== Glyoxylate pathway regulator (RHTO_07127), Rhodotorula toruloides [M7XT38] ==

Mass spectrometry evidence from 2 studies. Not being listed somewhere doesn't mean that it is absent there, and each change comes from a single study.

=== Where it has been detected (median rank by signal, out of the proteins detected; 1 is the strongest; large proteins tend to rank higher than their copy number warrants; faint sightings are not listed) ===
  cultured cells; #1100 of 3000 (2 studies, 880 to 1400)

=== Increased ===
  xylose vs glucose as sole carbon source — Rhodotorula toruloides CBS 14 cells grown in batch bioreactor cultures under nitrogen limitation — 3.9× (n=3)

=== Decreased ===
  168 h late stationary phase vs 48 h exponential phase — Rhodotorula toruloides cells grown on xylose in batch bioreactors — 1.6× (n=3)